## Akkermansia muciniphila Formate acetyltransferase (Amuc_1543)

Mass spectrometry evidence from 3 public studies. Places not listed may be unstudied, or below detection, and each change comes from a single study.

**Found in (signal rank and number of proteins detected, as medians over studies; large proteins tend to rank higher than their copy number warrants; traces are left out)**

* cultured cells  rank 100 of 1100 (2 studies, 73 to 130)

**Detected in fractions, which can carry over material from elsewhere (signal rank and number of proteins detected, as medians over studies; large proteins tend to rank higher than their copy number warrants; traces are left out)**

* cultured cells, EV-free supernatant  rank 180 of 1000 (1 study)

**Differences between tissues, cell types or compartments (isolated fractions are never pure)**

* extracellular vesicles vs EV-free supernatant [secreted fractions of Akkermansia muciniphila culture medium]: 11-fold lower (n=3)